cAMP-dependent protein kinase (PRKACB) in Gallus gallus [A0A1D5PLV3]

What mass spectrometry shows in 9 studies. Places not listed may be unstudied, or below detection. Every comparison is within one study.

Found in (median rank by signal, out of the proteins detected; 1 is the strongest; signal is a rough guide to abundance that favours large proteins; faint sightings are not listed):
* brain — rank 710 of 6300 (1 study)
* chondrogenic micromass culture — rank 910 of 5900 (1 study)
* bursa of Fabricius (Gallus gallus with Reticuloendotheliosis virus) — rank 1100 of 5600 (1 study)
* DT40 cells — rank 1300 of 5100 (2 studies, 940 to 1600)
* liver — rank 1900 of 5300 (1 study)
* embryonic fibroblasts — rank 1300 of 2300 (1 study)
* midbrain — rank 2200 of 5800 (1 study)

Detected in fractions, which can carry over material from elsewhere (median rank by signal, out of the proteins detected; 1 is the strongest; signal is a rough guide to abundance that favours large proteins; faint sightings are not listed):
* pectoralis major muscle, sarcoplasmic reticulum — rank 180 of 1700 (1 study)

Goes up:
* chondrogenic micromass cultures from chicken embryonic limb bud chondroprogenitor cells; day 6 vs day 1 of chondrogenic culture: 1.6x (n=3)

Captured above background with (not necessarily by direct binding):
* pull-downs of centriolar satellites from sucrose gradient fractions of chicken DT40 cells expressing PCM1-GFP; anti-GFP pull-down of PCM1-GFP vs IgG control pull-down: quantified only in anti-GFP PCM1 (n=5)
* pull-downs of centriolar satellites from sucrose gradient fractions of chicken STIL knockout DT40 cells expressing PCM1-GFP; anti-GFP pull-down of PCM1-GFP vs IgG control pull-down, in STIL knockout cells: 49x (n=4)